erap1a Aminopeptidase, Danio rerio [A0A8M2B1Z9]

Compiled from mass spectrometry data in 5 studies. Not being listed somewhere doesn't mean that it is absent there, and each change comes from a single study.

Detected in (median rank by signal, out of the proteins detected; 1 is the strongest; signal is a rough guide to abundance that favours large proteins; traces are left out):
* sperm  no. 1000 of 4700 (1 study)
* gastrointestinal tract  no. 680 of 1700 (1 study)
* PAC2 cells  no. 2000 of 6400 (1 study)
* ventricle  no. 1900 of 5000 (1 study)
* atrium  no. 2000 of 5300 (1 study)
* liver  no. 2600 of 5200 (1 study)

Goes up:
* day 14 (stationary phase) vs day 8 (exponential phase) [zebrafish PAC2 embryonic cell line cultured cells]: 1.5x (n=4)
* day 28 (late stationary phase) vs day 4 (early exponential phase) [zebrafish PAC2 embryonic cell line cultured cells]: 1.5x (n=3)